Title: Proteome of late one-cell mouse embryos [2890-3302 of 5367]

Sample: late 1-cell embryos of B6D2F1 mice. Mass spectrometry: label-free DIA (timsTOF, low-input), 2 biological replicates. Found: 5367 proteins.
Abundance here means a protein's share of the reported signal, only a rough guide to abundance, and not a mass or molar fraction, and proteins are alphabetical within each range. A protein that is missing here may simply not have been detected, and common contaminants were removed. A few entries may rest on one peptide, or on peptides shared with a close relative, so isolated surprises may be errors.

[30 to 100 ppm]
- Abcb1b – ATP-dependent translocase ABCB1 [P06795]
- Abhd6 – Monoacylglycerol lipase ABHD6 [Q8R2Y0]
- Acaca – Acetyl-CoA carboxylase 1 [Q5SWU9]
- Acadvl – Very long-chain specific acyl-CoA dehydrogenase, mitochondrial [P50544]
- Acin1 – Apoptotic chromatin condensation inducer in the nucleus [Q9JIX8]
- Acy1 – Aminoacylase-1 [Q99JW2]
- Add2 – Beta-adducin [Q9QYB8]
- Ago3 – Protein argonaute-3 [Q8CJF9]
- Aida – Axin interactor, dorsalization-associated protein [Q8C4Q6]
- Alg1 – Chitobiosyldiphosphodolichol beta-mannosyltransferase [Q921Q3]
- Anks1a – Ankyrin repeat and SAM domain-containing protein 1A [P59672]
- Anp32a – Acidic leucine-rich nuclear phosphoprotein 32 family member A [O35381]
- Anxa4 – Annexin A4 [P97429]
- Aph1c – Putative gamma-secretase subunit APH-1C [Q9DCZ9]
- Aqr – RNA helicase aquarius [Q8CFQ3]
- Arfgap2 – ADP-ribosylation factor GTPase-activating protein 2 [Q99K28]
- Arfgef2 – Brefeldin A-inhibited guanine nucleotide-exchange protein 2 [A2A5R2]
- Arhgap28 – Rho GTPase-activating protein 28 [Q8BN58]
- Arl6 – ADP-ribosylation factor-like protein 6 [O88848]
- Arnt – Aryl hydrocarbon receptor nuclear translocator [P53762]
- Arrdc1 – Arrestin domain-containing protein 1 [Q99KN1]
- Ascc1 – Activating signal cointegrator 1 complex subunit 1 [Q9D8Z1]
- Atg101 – Autophagy-related protein 101 [Q9D8Z6]
- Atg3 – Ubiquitin-like-conjugating enzyme ATG3 [Q9CPX6]
- Atp1b1 – Sodium/potassium-transporting ATPase subunit beta-1 [P14094]
- Avl9 – Late secretory pathway protein AVL9 homolog [Q80U56]
- Babam1 – BRISC and BRCA1-A complex member 1 [Q3UI43]
- Banf1 – Barrier-to-autointegration factor [O54962]
- Bicd2 – Protein bicaudal D homolog 2 [Q921C5]
- Bin3 – Bridging integrator 3 [Q9JI08]
- Bora – Protein aurora borealis [Q8BS90]
- Btbd10 – BTB/POZ domain-containing protein 10 [Q80X66]
- Bzw1 – eIF5-mimic protein 2 [Q9CQC6]
- Camk4 – Calcium/calmodulin-dependent protein kinase type IV [P08414]
- Cand2 – Cullin-associated NEDD8-dissociated protein 2 [Q6ZQ73]
- Cbr3 – Carbonyl reductase [NADPH] 3 [Q8K354]
- Cd81 – CD81 antigen [P35762]
- Cdc42se2 – CDC42 small effector protein 2 [Q8BGH7]
- Celf1 – CUGBP Elav-like family member 1 [P28659]
- Cers5 – Ceramide synthase 5 [Q9D6K9]
- Cetn2 – Centrin-2 [Q9R1K9]
- Chd7/Chd9 – Chromodomain-helicase-DNA-binding protein 7 [A2AJK6]
- Chmp7 – Charged multivesicular body protein 7 [Q8R1T1]
- Clpx – ATP-dependent clpX-like chaperone, mitochondrial [Q9JHS4]
- Cndp2 – Cytosolic non-specific dipeptidase [Q9D1A2]
- Cnih4 – Protein cornichon homolog 4 [Q9CX13]
- Coq5 – 2-methoxy-6-polyprenyl-1,4-benzoquinol methylase, mitochondrial [Q9CXI0]
- Coq7 – NADPH-dependent 3-demethoxyubiquinone 3-hydroxylase, mitochondrial [P97478]
- Coq8a – Atypical kinase COQ8A, mitochondrial [Q60936]
- Cr1l – Complement component receptor 1-like protein [Q64735]
- Crlf3 – Cytokine receptor-like factor 3 [Q9Z2L7]
- Csk – Tyrosine-protein kinase CSK [P41241]
- Cstf2 – Cleavage stimulation factor subunit 2 [Q8BIQ5]
- Cttn – Src substrate cortactin [Q60598]
- Cyrib – CYFIP-related Rac1 interactor B [Q921M7]
- Dazl – Deleted in azoospermia-like [Q64368]
- Dcaf6 – DDB1- and CUL4-associated factor 6 [Q9DC22]
- Dek – Protein DEK [Q7TNV0]
- Dgat1 – Diacylglycerol O-acyltransferase 1 [Q9Z2A7]
- Dgke – Diacylglycerol kinase epsilon [Q9R1C6]
- Dnajc10 – DnaJ homolog subfamily C member 10 [Q9DC23]
- Dpysl2 – Dihydropyrimidinase-related protein 2 [O08553]
- Dtd2 – D-aminoacyl-tRNA deacylase 2 [Q8BHA3]
- Dtnbp1 – Dysbindin [Q91WZ8]
- Dusp12 – Dual specificity protein phosphatase 12 [Q9D0T2]
- Dvl2 – Segment polarity protein dishevelled homolog DVL-2 [Q60838]
- Efcab14 – EF-hand calcium-binding domain-containing protein 14 [Q8BGQ6]
- Eif3m – Eukaryotic translation initiation factor 3 subunit M [Q99JX4]
- Eloa – Elongin-A [Q8CB77]
- Emc6 – ER membrane protein complex subunit 6 [Q9CQW0]
- Eml4 – Echinoderm microtubule-associated protein-like 4 [Q3UMY5]
- Endod1 – Endonuclease domain-containing 1 protein [Q8C522]
- Endog – Endonuclease G, mitochondrial [O08600]
- Epsti1 – Epithelial-stromal interaction protein 1 [Q8VDI1]
- Erh – Enhancer of rudimentary homolog [P84089]
- Evi5 – Ecotropic viral integration site 5 protein [P97366]
- Evpl – Envoplakin [Q9D952]
- Exd1 – piRNA biogenesis protein EXD1 [Q8CDF7]
- Exoc7 – Exocyst complex component 7 [O35250]
- Faf1 – FAS-associated factor 1 [P54731]
- Fam114a2 – Protein FAM114A2 [Q8VE88]
- Fam83g – Protein FAM83G [Q5SWY7]
- Fbxl4 – F-box/LRR-repeat protein 4 [Q8BH70]
- Fbxo3 – F-box only protein 3 [Q9DC63]
- Fbxo33 – F-box only protein 33 [Q8VE08]
- Fbxw11 – F-box/WD repeat-containing protein 11 [Q5SRY7]
- Fdx1 – Adrenodoxin, mitochondrial [P46656]
- Fibp – Acidic fibroblast growth factor intracellular-binding protein [Q9JI19]
- Flcn – Folliculin [Q8QZS3]
- Fmo5 – Flavin-containing monooxygenase 5 [P97872]
- Fut8 – Alpha-(1,6)-fucosyltransferase [Q9WTS2]
- G3bp1 – Ras GTPase-activating protein-binding protein 1 [P97855]
- Galnt12 – Polypeptide N-acetylgalactosaminyltransferase 12 [Q8BGT9]
- Get4 – Golgi to ER traffic protein 4 homolog [Q9D1H7]
- Gfm2 – Ribosome-releasing factor 2, mitochondrial [Q8R2Q4]
- Gins3 – DNA replication complex GINS protein PSF3 [Q9CY94]
- Gls – Glutaminase kidney isoform, mitochondrial [D3Z7P3]
- Gnai2 – Guanine nucleotide-binding protein G(i) subunit alpha-2 [P08752]
- Gng12 – Guanine nucleotide-binding protein G(I)/G(S)/G(O) subunit gamma-12 [Q9DAS9]
- Gnpat – Dihydroxyacetone phosphate acyltransferase [P98192]
- Golph3 – Golgi phosphoprotein 3 [Q9CRA5]
- Gosr1 – Golgi SNAP receptor complex member 1 [O88630]
- Gpc4 – Glypican-4 [P51655]
- Gphn – Gephyrin [Q8BUV3]
- Gys2 – Glycogen [starch] synthase, liver [Q8VCB3]
- H2bc1 – Histone H2B type 1-A [P70696]
- Haus4 – HAUS augmin-like complex subunit 4 [Q8BFT2]
- Hax1 – HCLS1-associated protein X-1 [O35387]
- Hcfc1 – Host cell factor 1 [Q61191]
- Hdhd2 – Haloacid dehalogenase-like hydrolase domain-containing protein 2 [Q3UGR5]
- Hexd – Hexosaminidase D [Q3U4H6]
- Hgh1 – Protein HGH1 homolog [Q8C3I8]
- Hint3 – Adenosine 5'-monophosphoramidase HINT3 [Q9CPS6]
- Hmg20a – High mobility group protein 20A [Q9DC33]
- Hmox1 – Heme oxygenase 1 [P14901]
- Hps5 – BLOC-2 complex member HPS5 [P59438]
- Ift25 – Intraflagellar transport protein 25 homolog [Q9D6H2]
- Impa2 – Inositol monophosphatase 2 [Q91UZ5]
- Katnal1 – Katanin p60 ATPase-containing subunit A-like 1 [Q8K0T4]
- Kcmf1 – E3 ubiquitin-protein ligase KCMF1 [Q80UY2]
- Klhl18 – Kelch-like protein 18 [E9Q4F2]
- Lemd2 – LEM domain-containing protein 2 [Q6DVA0]
- Lgalsl – Galectin-related protein [Q8VED9]
- Limk1 – LIM domain kinase 1 [P53668]
- Limk2 – LIM domain kinase 2 [O54785]
- Lin7c – Protein lin-7 homolog C [O88952]
- Lsm8 – U6 snRNA-associated Sm-like protein LSm8 [Q6ZWM4]
- Mad2l1 – Mitotic spindle assembly checkpoint protein MAD2A [Q9Z1B5]
- Maip1 – m-AAA protease-interacting protein 1, mitochondrial [Q8BHE8]
- Map1lc3b – Microtubule-associated protein 1 light chain 3 beta [Q9CQV6]
- Mapk8ip3 – C-Jun-amino-terminal kinase-interacting protein 3 [Q9ESN9]
- Mccc1 – Methylcrotonoyl-CoA carboxylase subunit alpha, mitochondrial [Q99MR8]
- Mcu – Calcium uniporter protein, mitochondrial [Q3UMR5]
- Med4 – Mediator of RNA polymerase II transcription subunit 4 [Q9CQA5]
- Mgp – Matrix Gla protein [P19788]
- Mia3 – Transport and Golgi organization protein 1 homolog [Q8BI84]
- Mib1 – E3 ubiquitin-protein ligase MIB1 [Q80SY4]
- Mid1 – E3 ubiquitin-protein ligase Midline-1 [O70583]
- Mlf2 – Myeloid leukemia factor 2 [Q99KX1]
- Mllt10 – Protein AF-10 [O54826]
- Mlst8 – Target of rapamycin complex subunit LST8 [Q9DCJ1]
- Mob2 – MOB kinase activator 2 [Q8VI63]
- Mpdz – Multiple PDZ domain protein [Q8VBX6]
- Mre11 – Double-strand break repair protein MRE11 [Q61216]
- Mrpl12 – Large ribosomal subunit protein bL12m [Q9DB15]
- mt-Co3 – Cytochrome c oxidase subunit 3 [P00416]
- Mt-Cyb – Cytochrome b [P00158]
- Mthfs – 5-formyltetrahydrofolate cyclo-ligase [Q9D110]
- Mtpn – Myotrophin [P62774]
- Nampt – Nicotinamide phosphoribosyltransferase [Q99KQ4]
- Ncoa5 – Nuclear receptor coactivator 5 [Q91W39]
- Nde1 – Nuclear distribution protein nudE homolog 1 [Q9CZA6]
- Ndufa1 – NADH dehydrogenase [ubiquinone] 1 alpha subcomplex subunit 1 [O35683]
- Ndufaf4 – NADH dehydrogenase [ubiquinone] 1 alpha subcomplex assembly factor 4 [Q9D1H6]
- Nefm – Neurofilament medium polypeptide [P08553]
- Nemf – Ribosome quality control complex subunit NEMF [Q8CCP0]
- Nfu1 – NFU1 iron-sulfur cluster scaffold homolog, mitochondrial [Q9QZ23]
- Nifk – MKI67 FHA domain-interacting nucleolar phosphoprotein [Q91VE6]
- Ninj1 – Ninjurin-1 [O70131]
- Nle1 – Notchless protein homolog 1 [Q8VEJ4]
- Nlrp4c – NACHT, LRR and PYD domains-containing protein 4C [Q3TKR3]
- Npc2 – NPC intracellular cholesterol transporter 2 [Q9Z0J0]
- Npm3 – Nucleoplasmin-3 [Q9CPP0]
- Nqo2 – Ribosyldihydronicotinamide dehydrogenase [quinone] [Q9JI75]
- Nsun4 – 5-cytosine rRNA methyltransferase NSUN4 [Q9CZ57]
- Ntan1 – Protein N-terminal asparagine amidohydrolase [Q64311]
- Nubp2 – Cytosolic Fe-S cluster assembly factor NUBP2 [Q9R061]
- Nudt16 – U8 snoRNA-decapping enzyme [Q6P3D0]
- Nuf2 – Kinetochore protein Nuf2 [Q99P69]
- Nup160 – Nuclear pore complex protein Nup160 [Q9Z0W3]
- Nup37 – Nucleoporin Nup37 [Q9CWU9]
- Odf2 – Outer dense fiber protein 2 [A3KGV1]
- Oga – Protein O-GlcNAcase [Q9EQQ9]
- Osbpl10 – Oxysterol-binding protein-related protein 10 [S4R1M9]
- Osbpl2 – Oxysterol-binding protein-related protein 2 [Q8BX94]
- Otud4 – OTU domain-containing protein 4 [B2RRE7]
- Oxnad1 – Oxidoreductase NAD-binding domain-containing protein 1 [Q8VE38]
- Papss1 – Bifunctional 3'-phosphoadenosine 5'-phosphosulfate synthase 1 [Q60967]
- Pcyox1l – Prenylcysteine oxidase 1-like [Q8C7K6]
- Pcyt1b – Choline-phosphate cytidylyltransferase B [Q811Q9]
- Pdcd6 – Programmed cell death protein 6 [P12815]
- Pelp1 – Proline-, glutamic acid- and leucine-rich protein 1 [Q9DBD5]
- Pex7 – Peroxisomal targeting signal 2 receptor [P97865]
- Phactr4 – Phosphatase and actin regulator 4 [Q501J7]
- Phf14 – PHD finger protein 14 [Q9D4H9]
- Phykpl – 5-phosphohydroxy-L-lysine phospho-lyase [Q8R1K4]
- Pigu – GPI-anchor transamidase component PIGU [Q8K358]
- Pik3cb – Phosphatidylinositol 4,5-bisphosphate 3-kinase catalytic subunit beta isoform [Q8BTI9]
- Pla2g6 – 85/88 kDa calcium-independent phospholipase A2 [P97819]
- Plekha3 – Pleckstrin homology domain-containing family A member 3 [Q9ERS4]
- Pnpla6 – Patatin-like phospholipase domain-containing protein 6 [Q3TRM4]
- Pola2 – DNA polymerase alpha subunit B [P33611]
- Pom121 – Nuclear envelope pore membrane protein POM 121 [Q8K3Z9]
- Ppie – Peptidyl-prolyl cis-trans isomerase E [Q9QZH3]
- Ppil4 – Peptidyl-prolyl cis-trans isomerase-like 4 [Q9CXG3]
- Ppp1r8 – Nuclear inhibitor of protein phosphatase 1 [Q8R3G1]
- Ppp3ca – Protein phosphatase 3 catalytic subunit alpha [P63328]
- Prpf31 – U4/U6 small nuclear ribonucleoprotein Prp31 [Q8CCF0]
- Prpf39 – Pre-mRNA-processing factor 39 [Q8K2Z2]
- Prpf40a – Pre-mRNA-processing factor 40 homolog A [Q9R1C7]
- Prxl2b – Prostamide/prostaglandin F synthase [Q9DB60]
- Pstk – L-seryl-tRNA(Sec) kinase [Q8BP74]
- Ptbp3 – Polypyrimidine tract-binding protein 3 [Q8BHD7]
- Ptges2 – Prostaglandin E synthase 2 [Q8BWM0]
- Pygm – Glycogen phosphorylase, muscle form [Q9WUB3]
- Rab8b – Ras-related protein Rab-8B [P61028]
- Rabggtb – Geranylgeranyl transferase type-2 subunit beta [P53612]
- Raf1 – RAF proto-oncogene serine/threonine-protein kinase [Q99N57]
- Rbm38 – RNA-binding protein 38 [Q62176]
- Rbm39 – RNA-binding protein 39 [Q8VH51]
- Rcc1 – Regulator of chromosome condensation [Q8VE37]
- Rcn2 – Reticulocalbin-2 [Q8BP92]
- Reep6 – Receptor expression-enhancing protein 6 [Q9JM62]
- Rfc1 – Replication factor C subunit 1 [P35601]
- Rnf122 – RING finger protein 122 [Q8BP31]
- Rnf126 – E3 ubiquitin-protein ligase RNF126 [Q91YL2]
- Rpe – Ribulose-phosphate 3-epimerase [Q8VEE0]
- Rsl1d1 – Ribosomal L1 domain-containing protein 1 [Q8BVY0]
- Rsu1 – Ras suppressor protein 1 [Q01730]
- Rwdd1 – RWD domain-containing protein 1 [Q9CQK7]
- Scrib – Protein scribble homolog [Q80U72]
- Selenoi – Ethanolaminephosphotransferase 1 [Q80TA1]
- Selenot – Thioredoxin reductase-like selenoprotein T [P62342]
- Senp8 – Sentrin-specific protease 8 [Q9D2Z4]
- Sh3bgrl2 – SH3 domain-binding glutamic acid-rich-like protein 2 [Q8BG73]
- Sh3gl1 – Endophilin-A2 [Q62419]
- Siah2 – E3 ubiquitin-protein ligase SIAH2 [Q06986]
- Sipa1 – Signal-induced proliferation-associated protein 1 [P46062]
- Sirt1 – NAD-dependent protein deacetylase sirtuin-1 [Q923E4]
- Slc12a2 – Solute carrier family 12 member 2 [P55012]
- Slc15a4 – Solute carrier family 15 member 4 [Q91W98]
- Slc2a3 – Solute carrier family 2, facilitated glucose transporter member 3 [P32037]
- Slc30a9 – Proton-coupled zinc antiporter SLC30A9, mitochondrial [Q5IRJ6]
- Slc35b3 – Adenosine 3'-phospho 5'-phosphosulfate transporter 2 [Q922Q5]
- Slc35f2 – Solute carrier family 35 member F2 [Q7TML3]
- Slc39a10 – Zinc transporter ZIP10 [Q6P5F6]
- Slc4a2 – Anion exchange protein 2 [P13808]
- Slc7a11 – Cystine/glutamate transporter [Q9WTR6]
- Smg8 – Nonsense-mediated mRNA decay factor SMG8 [Q8VE18]
- Snf8 – Vacuolar-sorting protein SNF8 [Q9CZ28]
- Snrnp70 – U1 small nuclear ribonucleoprotein 70 kDa [Q62376]
- Snupn – Snurportin-1 [Q80W37]
- Snx4 – Sorting nexin-4 [Q91YJ2]
- Spag5 – Sperm-associated antigen 5 [Q7TME2]
- Spag7 – Sperm-associated antigen 7 [Q7TNE3]
- Sptlc1 – Serine palmitoyltransferase 1 [O35704]
- Srek1 – Splicing regulatory glutamine/lysine-rich protein 1 [Q8BZX4]
- Ssu72 – RNA polymerase II subunit A C-terminal domain phosphatase SSU72 [Q9CY97]
- Stard5 – StAR-related lipid transfer protein 5 [Q9EPQ7]
- Stk24 – Serine/threonine-protein kinase 24 [Q99KH8]
- Stk38 – Serine/threonine-protein kinase 38 [Q91VJ4]
- Stk4 – Serine/threonine-protein kinase 4 [Q9JI11]
- Stxbp1 – Syntaxin-binding protein 1 [O08599]
- Stxbp6 – Syntaxin-binding protein 6 [Q8R3T5]
- Sun2 – SUN domain-containing protein 2 [Q8BJS4]
- Synj2bp – Synaptojanin-2-binding protein [Q9D6K5]
- Tada3 – Transcriptional adapter 3 [Q8R0L9]
- Taf8 – Transcription initiation factor TFIID subunit 8 [Q9EQH4]
- Tango2 – Transport and Golgi organization 2 homolog [P54797]
- Taok3 – Serine/threonine-protein kinase TAO3 [Q8BYC6]
- Tbrg4 – FAST kinase domain-containing protein 4 [Q91YM4]
- Tcf20 – Transcription factor 20 [Q9EPQ8]
- Tfip11 – Tuftelin-interacting protein 11 [Q9ERA6]
- Them4 – Acyl-coenzyme A thioesterase THEM4 [Q3UUI3]
- Tial1 – Nucleolysin TIAR [P70318]
- Tiam1 – Rho guanine nucleotide exchange factor TIAM1 [Q60610]
- Tktl2 – Transketolase-like protein 2 [Q9D4D4]
- Tmbim1 – Protein lifeguard 3 [Q8BJZ3]
- Tmem120a – Transmembrane protein 120A [Q8C1E7]
- Tmem19 – Transmembrane protein 19 [Q91W52]
- Tmx3 – Protein disulfide-isomerase TMX3 [Q8BXZ1]
- Tnfaip8 – Tumor necrosis factor alpha-induced protein 8 [Q921Z5]
- Tnpo3 – Transportin-3 [Q6P2B1]
- Tom1l1 – TOM1-like protein 1 [Q923U0]
- Tomm40 – Mitochondrial import receptor subunit TOM40 homolog [Q9QYA2]
- Tram1 – Translocating chain-associated membrane protein 1 [Q91V04]
- Trappc9 – Trafficking protein particle complex subunit 9 [Q3U0M1]
- Tspan9 – Tetraspanin-9 [Q8BJU2]
- Txlna – Alpha-taxilin [Q6PAM1]
- Ube2w – Ubiquitin-conjugating enzyme E2 W [Q8VDW4]
- Ublcp1 – Ubiquitin-like domain-containing CTD phosphatase 1 [Q8BGR9]
- Ugdh – UDP-glucose 6-dehydrogenase [O70475]
- Usp30 – Ubiquitin carboxyl-terminal hydrolase 30 [Q3UN04]
- Usp37 – Ubiquitin carboxyl-terminal hydrolase 37 [Q8C0R0]
- Usp39 – Ubiquitin carboxyl-terminal hydrolase 39 [Q3TIX9]
- Usp4 – Ubiquitin carboxyl-terminal hydrolase 4 [P35123]
- Vps50 – Syndetin [Q8CI71]
- Washc5 – WASH complex subunit 5 [Q8C2E7]
- Wbp11 – WW domain-binding protein 11 [Q923D5]
- Wdhd1 – WD repeat and HMG-box DNA-binding protein 1 [P59328]
- Wdr18 – WD repeat-containing protein 18 [Q4VBE8]
- Wdr77 – Methylosome protein WDR77 [Q99J09]
- Yars2 – Tyrosine--tRNA ligase, mitochondrial [Q8BYL4]
- Ythdf2 – YTH domain-containing family protein 2 [Q91YT7]
- Zbtb8os – Protein archease [Q505B7]
- Zdhhc20 – Palmitoyltransferase ZDHHC20 [Q5Y5T1]
- Zfand6 – AN1-type zinc finger protein 6 [Q9DCH6]
- Znf513 – Zinc finger protein 513 [Q6PD29]
- Znf830 – Zinc finger protein 830 [Q8R1N0]

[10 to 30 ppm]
- Abhd5 – 1-acylglycerol-3-phosphate O-acyltransferase ABHD5 [Q9DBL9]
- Acot1 – Acyl-coenzyme A thioesterase 1 [O55137]
- Actr5 – Actin-related protein 5 [Q80US4]
- Adar – Double-stranded RNA-specific adenosine deaminase [Q99MU3]
- Angel2 – Protein angel homolog 2 [Q8K1C0]
- Anxa5 – Annexin A5 [P48036]
- Ap1s1 – AP-1 complex subunit sigma-1A [P61967]
- Ap3d1 – AP-3 complex subunit delta-1 [O54774]
- Arhgef10l – Rho guanine nucleotide exchange factor 10-like protein [A2AWP8]
- Atg14 – Beclin 1-associated autophagy-related key regulator [Q8CDJ3]
- Bcl2l13 – Bcl-2-like protein 13 [P59017]
- Bloc1s3 – Biogenesis of lysosome-related organelles complex 1 subunit 3 [Q5U5M8]
- Btf3 – Transcription factor BTF3 [Q64152]
- Casc3 – Protein CASC3 [Q8K3W3]
- Ccdc9 – Coiled-coil domain-containing protein 9 [Q8VC31]
- Ccna2 – Cyclin-A2 [P51943]
- Chmp6 – Charged multivesicular body protein 6 [P0C0A3]
- Clcn7 – H(+)/Cl(-) exchange transporter 7 [O70496]
- Clip4 – CAP-Gly domain-containing linker protein 4 [Q8CI96]
- Cog6 – Conserved oligomeric Golgi complex subunit 6 [Q8R3I3]
- Cox5a – Cytochrome c oxidase subunit 5A, mitochondrial [P12787]
- Cux1 – Homeobox protein cut-like 1 [P53564]
- Cyb5r1 – NADH-cytochrome b5 reductase 1 [Q9DB73]
- Dcaf7 – DDB1- and CUL4-associated factor 7 [P61963]
- Ddx42 – ATP-dependent RNA helicase DDX42 [Q810A7]
- Dock9 – Dedicator of cytokinesis protein 9 [Q8BIK4]
- E2f5 – Transcription factor E2F5 [Q61502]
- Edf1 – Endothelial differentiation-related factor 1 [Q9JMG1]
- Eef1a2 – Elongation factor 1-alpha 2 [P62631]
- Exoc4 – Exocyst complex component 4 [O35382]
- F8a1 – 40-kDa huntingtin-associated protein [Q00558]
- Fam50a – Protein FAM50A [Q9WV03]
- Fbp2 – Fructose-1,6-bisphosphatase isozyme 2 [P70695]
- Gabarapl2 – Gamma-aminobutyric acid receptor-associated protein-like 2 [P60521]
- Gapdhs – Glyceraldehyde-3-phosphate dehydrogenase, testis-specific [Q64467]
- Gch1 – GTP cyclohydrolase 1 [Q05915]
- Gja4 – Gap junction alpha-4 protein [P28235]
- Glcci1 – Glucocorticoid-induced transcript 1 protein [Q8K3I9]
- Gnl3 – Guanine nucleotide-binding protein-like 3 [Q8CI11]
- Gnpnat1 – Glucosamine 6-phosphate N-acetyltransferase [Q9JK38]
- Gtf2e2 – General transcription factor IIE subunit 2 [Q9D902]
- Hnrnpl – Heterogeneous nuclear ribonucleoprotein L [Q8R081]
- Iap – IgE-binding protein [P03975]
- Inpp5f – Phosphatidylinositide phosphatase SAC2 [Q8CDA1]
- Ipo4 – Importin-4 [Q8VI75]
- Map4k4 – Mitogen-activated protein kinase kinase kinase kinase 4 [P97820]
- Mcub – Calcium uniporter regulatory subunit MCUb, mitochondrial [Q810S1]
- Med15 – Mediator of RNA polymerase II transcription subunit 15 [Q924H2]
- Med23 – Mediator of RNA polymerase II transcription subunit 23 [Q80YQ2]
- Mier2 – Mesoderm induction early response protein 2 [Q3U3N0]
- Mmaa – Methylmalonic aciduria type A homolog, mitochondrial [Q8C7H1]
- Mrps2 – Small ribosomal subunit protein uS2m [Q924T2]
- Mtcl2/Mtcl1 – Microtubule cross-linking factor 2 [E1U8D0]
- Mtmr4 – Phosphatidylinositol-3,5-bisphosphate 3-phosphatase MTMR4 [Q91XS1]
- Mto1 – 5-taurinomethyluridine-[tRNA] synthase subunit MTO1, mitochondrial [Q923Z3]
- Nagk – N-acetyl-D-glucosamine kinase [Q9QZ08]
- Ndufaf2 – NADH dehydrogenase [ubiquinone] 1 alpha subcomplex assembly factor 2 [Q59J78]
- Nedd1 – Protein NEDD1 [P33215]
- Nf1 – Neurofibromin [Q04690]
- Nfkbib – NF-kappa-B inhibitor beta [Q60778]
- Nobox – Homeobox protein NOBOX [Q8VIH1]
- Odr4 – Protein odr-4 homolog [Q4PJX1]
- Osbpl11 – Oxysterol-binding protein-related protein 11 [Q8CI95]
- Osgep – tRNA N6-adenosine threonylcarbamoyltransferase [Q8BWU5]
- Parp1 – Poly [ADP-ribose] polymerase 1 [P11103]
- Pcyt2 – Ethanolamine-phosphate cytidylyltransferase [Q922E4]
- Pde6d – Retinal rod rhodopsin-sensitive cGMP 3',5'-cyclic phosphodiesterase subunit delta [O55057]
- Pdlim5 – PDZ and LIM domain protein 5 [Q8CI51]
- Pdp1 – [Pyruvate dehydrogenase [acetyl-transferring]]-phosphatase 1, mitochondrial [Q3UV70]
- Phf23 – PHD finger protein 23 [Q8BSN5]
- Piwil2 – Piwi-like protein 2 [Q8CDG1]
- Pkmyt1 – Membrane-associated tyrosine- and threonine-specific cdc2-inhibitory kinase [Q9ESG9]
- Plcb3 – 1-phosphatidylinositol 4,5-bisphosphate phosphodiesterase beta-3 [P51432]
- Prpf3 – U4/U6 small nuclear ribonucleoprotein Prp3 [Q922U1]
- Prrc2a – Protein PRRC2A [Q7TSC1]
- Psap – Prosaposin [Q61207]
- Ptcd3 – Small ribosomal subunit protein mS39 [Q14C51]
- Ptpn2 – Tyrosine-protein phosphatase non-receptor type 2 [Q06180]
- Ranbp3 – Ran-binding protein 3 [Q9CT10]
- Rmc1 – Regulator of MON1-CCZ1 complex [Q8VC42]
- Rnf24 – RING finger protein 24 [Q8BGI1]
- Rpl37 – Large ribosomal subunit protein eL37 [Q9D823]
- Rras – Ras-related protein R-Ras [P10833]
- Sap30 – Histone deacetylase complex subunit SAP30 [O88574]
- Scaf8 – SR-related and CTD-associated factor 8 [Q6DID3]
- Sclt1 – Sodium channel and clathrin linker 1 [G5E861]
- Sdcbp2 – Syntenin-2 [Q99JZ0]
- Secisbp2l – Selenocysteine insertion sequence-binding protein 2-like [Q6A098]
- Slc6a8 – Sodium- and chloride-dependent creatine transporter 1 [Q8VBW1]
- Slc7a5 – Large neutral amino acids transporter small subunit 1 [Q9Z127]
- Snx27 – Sorting nexin-27 [Q3UHD6]
- Spag9 – C-Jun-amino-terminal kinase-interacting protein 4 [Q58A65]
- Stx18 – Syntaxin-18 [Q8VDS8]
- Sycp2l – Synaptonemal complex protein 2-like [A0A0M3U1B0]
- Synrg – Synergin gamma [Q5SV85]
- Tefm – Transcription elongation factor, mitochondrial [Q5SSK3]
- Timm13 – Mitochondrial import inner membrane translocase subunit Tim13 [P62075]
- Timmdc1 – Complex I assembly factor TIMMDC1, mitochondrial [Q8BUY5]
- Tmem169 – Transmembrane protein 169 [Q8BG50]
- Tmem263 – Transmembrane protein 263 [Q9DAM7]
- Tmem33 – Transmembrane protein 33 [Q9CR67]
- Tmem9 – Proton-transporting V-type ATPase complex assembly regulator TMEM9 [Q9CR23]
- Tmx1 – Thioredoxin-related transmembrane protein 1 [Q8VBT0]
- Trip4 – Activating signal cointegrator 1 [Q9QXN3]
- Tsc22d4 – TSC22 domain family protein 4 [Q9EQN3]
- Ttc19 – Tetratricopeptide repeat protein 19, mitochondrial [Q8CC21]
- Txndc17 – Thioredoxin domain-containing protein 17 [Q9CQM5]
- Tyw1 – S-adenosyl-L-methionine-dependent tRNA 4-demethylwyosine synthase TYW1 [Q8BJM7]
- Vps33a – Vacuolar protein sorting-associated protein 33A [Q9D2N9]
- Vti1a – Vesicle transport through interaction with t-SNAREs homolog 1A [O89116]
- Wdr45 – WD repeat domain phosphoinositide-interacting protein 4 [Q91VM3]
- Wipf2 – WAS/WASL-interacting protein family member 2 [Q6PEV3]
- Zfand5 – AN1-type zinc finger protein 5 [O88878]
- Zranb2 – Zinc finger Ran-binding domain-containing protein 2 [Q9R020]